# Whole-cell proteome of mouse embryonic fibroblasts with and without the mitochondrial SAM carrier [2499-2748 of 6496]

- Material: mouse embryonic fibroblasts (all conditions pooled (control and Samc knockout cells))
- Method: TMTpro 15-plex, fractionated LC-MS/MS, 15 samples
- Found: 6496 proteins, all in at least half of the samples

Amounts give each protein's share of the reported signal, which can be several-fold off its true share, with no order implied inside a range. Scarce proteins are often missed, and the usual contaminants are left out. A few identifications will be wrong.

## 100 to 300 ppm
- Aaas (Aladin) [P58742]
- Alg5 (Dolichyl-phosphate beta-glucosyltransferase) [Q9DB25]
- Anapc2 (Anaphase-promoting complex subunit 2) [Q8BZQ7]
- Anp32b (Acidic leucine-rich nuclear phosphoprotein 32 family member B) [Q9EST5]
- Araf (Serine/threonine-protein kinase A-Raf) [P04627]
- Atp6ap1 (V-type proton ATPase subunit S1) [Q9R1Q9]
- Aurkb (Aurora kinase B) [O70126]
- Bax (Apoptosis regulator BAX) [Q07813]
- Bccip (BRCA2 and CDKN1A-interacting protein) [Q9CWI3]
- Brd2 (Bromodomain-containing protein 2) [Q7JJ13]
- Bud31 (Protein BUD31 homolog) [Q6PGH1]
- Cav1 (Caveolin-1) [P49817]
- Ccdc124 (Coiled-coil domain-containing protein 124) [Q9D8X2]
- Cdk4 (Cyclin-dependent kinase 4) [P30285]
- Cdk5rap3 (CDK5 regulatory subunit-associated protein 3) [Q99LM2]
- Chaf1b (Chromatin assembly factor 1 subunit B) [Q9D0N7]
- Chchd3 (MICOS complex subunit Mic19) [Q9CRB9]
- Clpp (ATP-dependent Clp protease proteolytic subunit, mitochondrial) [O88696]
- Cog5 (Conserved oligomeric Golgi complex subunit 5) [Q8C0L8]
- Cpsf7 (Cleavage and polyadenylation specificity factor subunit 7) [Q8BTV2]
- Ctc1 (CST complex subunit CTC1) [Q5SUQ9]
- Cycs (Cytochrome c, somatic) [P62897]
- Dclk1 (Serine/threonine-protein kinase DCLK1) [Q9JLM8]
- Dip2b (Disco-interacting protein 2 homolog B) [Q3UH60]
- Dnajc11 (DnaJ homolog subfamily C member 11) [Q5U458]
- Efhd2 (EF-hand domain-containing protein D2) [Q9D8Y0]
- Emc4 (ER membrane protein complex subunit 4) [Q9CZX9]
- Fcsk (L-fucose kinase) [Q7TMC8]
- Gja1 (Gap junction alpha-1 protein) [P23242]
- Gmppb (Mannose-1-phosphate guanylyltransferase catalytic subunit beta) [Q8BTZ7]
- H1-2 (Histone H1.2) [P15864]
- Hnrnph3 (Heterogeneous nuclear ribonucleoprotein H3) [D3Z3N4]
- Ikbkb (Inhibitor of nuclear factor kappa-B kinase subunit beta) [O88351]
- Inppl1 (Phosphatidylinositol 3,4,5-trisphosphate 5-phosphatase 2) [Q6P549]
- Kirrel1 (Kin of IRRE-like protein 1) [Q80W68]
- Klc2 (Kinesin light chain 2) [O88448]
- Kras (GTPase KRas) [P32883]
- Lamp2 (Lysosome-associated membrane glycoprotein 2) [P17047]
- Med24 (Mediator of RNA polymerase II transcription subunit 24) [Q99K74]
- Mob4 (MOB-like protein phocein) [Q6PEB6]
- Mrpl19 (Large ribosomal subunit protein bL19m) [Q9D338]
- Mrps5 (Small ribosomal subunit protein uS5m) [Q99N87]
- Mrtfa (Myocardin-related transcription factor A) [Q8K4J6]
- Mtx1 (Metaxin-1) [P47802]
- Ndufa13 (NADH dehydrogenase [ubiquinone] 1 alpha subcomplex subunit 13) [Q9ERS2]
- Ndufab1 (Acyl carrier protein, mitochondrial) [Q9CR21]
- Ndufs4 (NADH dehydrogenase [ubiquinone] iron-sulfur protein 4, mitochondrial) [Q9CXZ1]
- Nelfe (Negative elongation factor E) [P19426]
- Nfix (Nuclear factor 1 X-type) [P70257]
- Nfkb1 (Nuclear factor NF-kappa-B p105 subunit) [P25799]
- Nol9 (Polynucleotide 5'-hydroxyl-kinase NOL9) [Q3TZX8]
- Nop53 (Ribosome biogenesis protein NOP53) [Q8BK35]
- Nr3c1 (Glucocorticoid receptor) [P06537]
- Otud6b (Deubiquitinase OTUD6B) [Q8K2H2]
- P3h3 (Prolyl 3-hydroxylase 3) [Q8CG70]
- Pex14 (Peroxisomal membrane protein PEX14) [Q9R0A0]
- Plod2 (Procollagen-lysine,2-oxoglutarate 5-dioxygenase 2) [Q9R0B9]
- Pogz (Pogo transposable element with ZNF domain) [Q8BZH4]
- Pold3 (DNA polymerase delta subunit 3) [Q9EQ28]
- Ppip5k2 (Inositol hexakisphosphate and diphosphoinositol-pentakisphosphate kinase 2) [Q6ZQB6]
- Ppp4r2 (Serine/threonine-protein phosphatase 4 regulatory subunit 2) [Q0VGB7]
- Prpf38b (Pre-mRNA-splicing factor 38B) [Q80SY5]
- Psmg1 (Proteasome assembly chaperone 1) [Q9JK23]
- Ptgr1 (Prostaglandin reductase 1) [Q91YR9]
- Ptpn12 (Tyrosine-protein phosphatase non-receptor type 12) [P35831]
- Ptpn14 (Tyrosine-protein phosphatase non-receptor type 14) [Q62130]
- Ptpn2 (Tyrosine-protein phosphatase non-receptor type 2) [Q06180]
- Rab5b (Ras-related protein Rab-5B) [P61021]
- Rabggta (Geranylgeranyl transferase type-2 subunit alpha) [Q9JHK4]
- Reep5 (Receptor expression-enhancing protein 5) [Q60870]
- Rnaseh2a (Ribonuclease H2 subunit A) [Q9CWY8]
- Rragc (Ras-related GTP-binding protein C) [Q99K70]
- Rrp1 (Ribosomal RNA processing protein 1 homolog A) [P56183]
- Slx9 (Ribosome biogenesis protein SLX9 homolog) [P58468]
- Smap1 (Stromal membrane-associated protein 1) [Q91VZ6]
- Smarcb1 (SWI/SNF-related matrix-associated actin-dependent regulator of chromatin subfamily B member 1) [Q9Z0H3]
- Snap47 (Synaptosomal-associated protein 47) [Q8R570]
- Spcs2 (Signal peptidase complex subunit 2) [Q9CYN2]
- Spg21 (Maspardin) [Q9CQC8]
- Srp14 (Signal recognition particle 14 kDa protein) [P16254]
- Stxbp3 (Syntaxin-binding protein 3) [Q60770]
- Sumf2 (Inactive C-alpha-formylglycine-generating enzyme 2) [Q8BPG6]
- Synpo (Synaptopodin) [Q8CC35]
- Tanc1 (Protein TANC1) [Q0VGY8]
- Tbc1d17 (TBC1 domain family member 17) [Q8BYH7]
- Thumpd3 (tRNA (guanine(6)-N(2))-methyltransferase THUMP3) [P97770]
- Tor1aip2 (Torsin-1A-interacting protein 2) [Q8BYU6]
- Tpm3 (Tropomyosin alpha-3 chain) [P21107]
- Tpp1 (Tripeptidyl-peptidase 1) [O89023]
- Tradd (Tumor necrosis factor receptor type 1-associated DEATH domain protein) [Q3U0V2]
- Trmt5 (tRNA (guanine(37)-N(1))-methyltransferase) [Q9D0C4]
- Ttk (Dual specificity protein kinase TTK) [P35761]
- Ube2h (Ubiquitin-conjugating enzyme E2 H) [P62257]
- Ubr7 (Putative E3 ubiquitin-protein ligase UBR7) [Q8BU04]
- Zmynd8 (Zinc finger, MYND-type-containing 8) [A2A484]
- Znf330 (Zinc finger protein 330) [Q922H9]

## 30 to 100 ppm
- Acad8 (Isobutyryl-CoA dehydrogenase, mitochondrial) [Q9D7B6]
- Acbd6 (Acyl-CoA-binding domain-containing protein 6) [Q9D061]
- Acyp1 (Acylphosphatase-1) [P56376]
- Ano10 (Anoctamin-10) [Q8BH79]
- Anp32e (Acidic leucine-rich nuclear phosphoprotein 32 family member E) [P97822]
- Arhgef10 (Rho guanine nucleotide exchange factor 10) [Q8C033]
- Armc10 (Armadillo repeat-containing protein 10) [Q9D0L7]
- Armc8 (Armadillo repeat-containing protein 8) [Q9DBR3]
- Atg2b (Autophagy-related protein 2 homolog B) [Q80XK6]
- Atox1 (Copper transport protein ATOX1) [O08997]
- Atp6v0a1 (V-type proton ATPase 116 kDa subunit a 1) [Q9Z1G4]
- Bag1 (BAG family molecular chaperone regulator 1) [Q60739]
- Ccnt1 (Cyclin-T1) [Q9QWV9]
- Cd9 (CD9 antigen) [P40240]
- Cdc42ep1 (Cdc42 effector protein 1) [Q91W92]
- Cdkn2aip (CDKN2A-interacting protein) [Q8BI72]
- Cers5 (Ceramide synthase 5) [Q9D6K9]
- Cfap36 (Cilia- and flagella-associated protein 36) [Q8C6E0]
- Chd2 (Chromodomain-helicase-DNA-binding protein 2) [E9PZM4]
- Chd3 (Chromodomain helicase DNA-binding protein 3) [B1AR17]
- Chlsn (Cholesin) [Q9CXL3]
- Chp1 (Calcineurin B homologous protein 1) [P61022]
- Cltb (Clathrin light chain B) [Q6IRU5]
- Copg2 (Coatomer subunit gamma-2) [Q9QXK3]
- Copz1 (Coatomer subunit zeta-1) [P61924]
- Ctsz (Cathepsin Z) [Q9WUU7]
- Czib (CXXC motif containing zinc binding protein) [Q8BHG2]
- Dcaf7 (DDB1- and CUL4-associated factor 7) [P61963]
- Dcp1a (mRNA-decapping enzyme 1A) [Q91YD3]
- Denr (Density-regulated protein) [Q9CQJ6]
- Dhx16 (DEAH (Asp-Glu-Ala-His) box polypeptide 16) [G3X8X0]
- Dohh (Deoxyhypusine hydroxylase) [Q99LN9]
- Drap1 (Dr1-associated corepressor) [Q9D6N5]
- Dusp3 (Dual specificity protein phosphatase 3) [Q9D7X3]
- Ect2 (Protein ECT2) [Q07139]
- Eif4e2 (Eukaryotic translation initiation factor 4E type 2) [Q8BMB3]
- F3 (Tissue factor) [P20352]
- Fam107b (Protein FAM107B) [Q3TGF2]
- Fam111a (Serine protease FAM111A) [Q9D2L9]
- Fanci (Fanconi anemia group I protein homolog) [Q8K368]
- Fnbp4 (Formin-binding protein 4) [Q6ZQ03]
- Fyco1 (FYVE and coiled-coil domain-containing protein 1) [Q8VDC1]
- Gemin4 (Gem (Nuclear organelle) associated protein 4) [Q6P6L6]
- Glipr2 (Golgi-associated plant pathogenesis-related protein 1) [Q9CYL5]
- Gmfb (Glia maturation factor beta) [Q9CQI3]
- Gmpr2 (GMP reductase 2) [Q99L27]
- Gpkow (G-patch domain and KOW motifs-containing protein) [Q56A08]
- Gtf2e1 (General transcription factor IIE subunit 1) [Q9D0D5]
- Haus1 (HAUS augmin-like complex subunit 1) [Q8BHX1]
- Haus7 (HAUS augmin-like complex subunit 7) [Q8BKT8]
- Helb (DNA helicase B) [Q6NVF4]
- Hpf1 (Histone PARylation factor 1) [Q8CFE2]
- Il1rl1 (Interleukin-1 receptor-like 1) [P14719]
- Kiaa1671 (Uncharacterized protein KIAA1671) [Q8BRV5]
- Kif1b (Kinesin-like protein KIF1B) [Q60575]
- Kifbp (KIF-binding protein) [Q6ZPU9]
- Lzic (Protein LZIC) [Q8K3C3]
- Magt1 (Dolichyl-diphosphooligosaccharide--protein glycosyltransferase subunit MAGT1) [Q9CQY5]
- Man2c1 (Alpha-mannosidase 2C1) [Q91W89]
- Map3k20 (Mitogen-activated protein kinase kinase kinase 20) [Q9ESL4]
- Marcksl1 (MARCKS-related protein) [P28667]
- Mat2b (Methionine adenosyltransferase 2 subunit beta) [Q99LB6]
- Med17 (Mediator of RNA polymerase II transcription subunit 17) [Q8VCD5]
- Mepce (7SK snRNA methylphosphate capping enzyme) [Q8K3A9]
- Mlkl (Mixed lineage kinase domain-like protein) [Q9D2Y4]
- Mms19 (MMS19 nucleotide excision repair protein homolog) [Q9D071]
- Mnat1 (CDK-activating kinase assembly factor MAT1) [P51949]
- Mospd2 (Motile sperm domain-containing protein 2) [Q9CWP6]
- Mphosph8 (M-phase phosphoprotein 8) [Q3TYA6]
- Mrpl13 (Large ribosomal subunit protein uL13m) [Q9D1P0]
- Mrps26 (Small ribosomal subunit protein mS26) [Q80ZS3]
- Mrps9 (Small ribosomal subunit protein uS9m) [Q9D7N3]
- Mtco2 (Cytochrome c oxidase subunit 2) [P00405]
- Mtmr2 (Phosphatidylinositol-3,5-bisphosphate 3-phosphatase MTMR2) [Q9Z2D1]
- Mvd (Diphosphomevalonate decarboxylase) [Q99JF5]
- Mydgf (Myeloid-derived growth factor) [Q9CPT4]
- Nbn (Nibrin) [Q9R207]
- Ndufs7 (NADH dehydrogenase [ubiquinone] iron-sulfur protein 7, mitochondrial) [Q9DC70]
- Necap1 (Adaptin ear-binding coat-associated protein 1) [Q9CR95]
- Nedd1 (Protein NEDD1) [P33215]
- Nelfcd (Negative elongation factor D) [Q922L6]
- Nf1 (Neurofibromin) [Q04690]
- Nipsnap1 (Protein NipSnap homolog 1) [O55125]
- Nop10 (H/ACA ribonucleoprotein complex subunit 3) [Q9CQS2]
- Nt5dc2 (5-nucleotidase domain-containing 2) [A0A2I3BR81]
- Nudcd2 (NudC domain-containing protein 2) [Q9CQ48]
- Nuf2 (Kinetochore protein Nuf2) [Q99P69]
- Osbpl9 (Oxysterol-binding protein-related protein 9) [A2A8Z1]
- Osgep (tRNA N6-adenosine threonylcarbamoyltransferase) [Q8BWU5]
- Papss2 (Bifunctional 3'-phosphoadenosine 5'-phosphosulfate synthase 2) [O88428]
- Pcid2 (PCI domain-containing protein 2) [Q8BFV2]
- Pdhx (Pyruvate dehydrogenase protein X component, mitochondrial) [Q8BKZ9]
- Pdzd8 (PDZ domain-containing protein 8) [B9EJ80]
- Pelo (Protein pelota homolog) [Q80X73]
- Phf10 (PHD finger protein 10) [Q9D8M7]
- Phf5a (PHD finger-like domain-containing protein 5A) [P83870]
- Pkd2 (Polycystin-2) [O35245]
- Pofut1 (GDP-fucose protein O-fucosyltransferase 1) [Q91ZW2]
- Polr1d (DNA-directed RNA polymerases I and III subunit RPAC2) [P97304]
- Ppm1b (Protein phosphatase 1B) [P36993]
- Ppp1cb (Serine/threonine-protein phosphatase PP1-beta catalytic subunit) [P62141]
- Ppp1r9b (Neurabin-2) [Q6R891]
- Prune2 (Protein prune homolog 2) [Q52KR3]
- Ptk2b (Protein-tyrosine kinase 2-beta) [Q9QVP9]
- Ptpn21 (Tyrosine-protein phosphatase non-receptor type 21) [Q62136]
- Ranbp10 (Ran-binding protein 10) [Q6VN19]
- Ric8a (Chaperone Ric-8A) [Q3TIR3]
- Rictor (Rapamycin-insensitive companion of mTOR) [Q6QI06]
- Riox1 (Ribosomal oxygenase 1) [Q9JJF3]
- Rnf114 (E3 ubiquitin-protein ligase RNF114) [Q9ET26]
- Rnf214 (RING finger protein 214) [Q8BFU3]
- Rngtt (mRNA-capping enzyme) [O55236]
- Rpa3 (Replication protein A 14 kDa subunit) [Q9CQ71]
- Rpl7l1 (Large ribosomal subunit protein uL30-like 1) [Q9D8M4]
- Rpp30 (Ribonuclease P protein subunit p30) [O88796]
- Rrp7a (Ribosomal RNA-processing protein 7 homolog A) [Q9D1C9]
- Rrp8 (Ribosomal RNA-processing protein 8) [Q9DB85]
- Rwdd1 (RWD domain-containing protein 1) [Q9CQK7]
- Saal1 (Protein SAAL1) [Q9D2C2]
- Scarb2 (Lysosome membrane protein 2) [O35114]
- Sccpdh (Saccharopine dehydrogenase-like oxidoreductase) [Q8R127]
- Sec11a (Signal peptidase complex catalytic subunit SEC11A) [Q9R0P6]
- Sf3a2 (Splicing factor 3A subunit 2) [Q62203]
- Sh3glb2 (Endophilin-B2) [Q8R3V5]
- Slc7a1 (High affinity cationic amino acid transporter 1) [Q09143]
- Smap (Small acidic protein) [Q9R0P4]
- Snrpb/Snrpn (Small nuclear ribonucleoprotein-associated protein B) [P27048]
- Snrpd3 (Small nuclear ribonucleoprotein Sm D3) [P62320]
- Sorcs2 (VPS10 domain-containing receptor SorCS2) [Q9EPR5]
- Srcap (Snf2-related CREBBP activator protein) [A0A087WQ44]
- Srgap2 (SLIT-ROBO Rho GTPase-activating protein 2) [Q91Z67]
- Tbk1 (Serine/threonine-protein kinase TBK1) [Q9WUN2]
- Tcirg1 (V-type proton ATPase subunit a) [Q9JHF5]
- Tia1 (Cytotoxic granule associated RNA binding protein TIA1) [P52912]
- Tmx1 (Thioredoxin-related transmembrane protein 1) [Q8VBT0]
- Tomm22 (Mitochondrial import receptor subunit TOM22 homolog) [Q9CPQ3]
- Tpm2 (Tropomyosin beta chain) [P58774]
- Ttf2 (Transcription termination factor 2) [Q5NC05]
- Twf2 (Twinfilin-2) [Q9Z0P5]
- Txndc17 (Thioredoxin domain-containing protein 17) [Q9CQM5]
- Ubxn4 (UBX domain-containing protein 4) [Q8VCH8]
- Uqcrb (Cytochrome b-c1 complex subunit 7) [Q9D855]
- Vps25 (Vacuolar protein-sorting-associated protein 25) [Q9CQ80]
- Vps39 (Vam6/Vps39-like protein) [Q8R5L3]
- Vps53 (Vacuolar protein sorting-associated protein 53 homolog) [Q8CCB4]
- Wasl (Actin nucleation-promoting factor WASL) [Q91YD9]
- Wdr18 (WD repeat-containing protein 18) [Q4VBE8]
- Wdr5 (WD repeat-containing protein 5) [P61965]
- Wrnip1 (ATPase WRNIP1) [Q91XU0]
- Yars2 (Tyrosine--tRNA ligase, mitochondrial) [Q8BYL4]
- Ythdf2 (YTH domain-containing family protein 2) [Q91YT7]
- Zc3h13 (Zinc finger CCCH domain-containing protein 13) [E9Q784]
- Znf148 (Zinc finger protein 148) [Q61624]
- Znf598 (E3 ubiquitin-protein ligase ZNF598) [Q80YR4]